## Akkermansia muciniphila Amuc_0126 (Uncharacterized protein)

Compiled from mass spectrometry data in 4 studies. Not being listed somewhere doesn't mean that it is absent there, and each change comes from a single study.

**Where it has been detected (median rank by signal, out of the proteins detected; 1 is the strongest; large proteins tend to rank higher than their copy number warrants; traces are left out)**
• cultured cells  no. 190 of 1100 (2 studies, 100 to 270)
• feces (Mus musculus with Bacteroides caecimuris with Akkermansia muciniphila)  no. 800 of 3900 (1 study)

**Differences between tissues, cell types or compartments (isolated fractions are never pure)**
• secreted fractions of Akkermansia muciniphila culture medium | extracellular vesicles vs EV-free supernatant | 5.2× higher (n=3)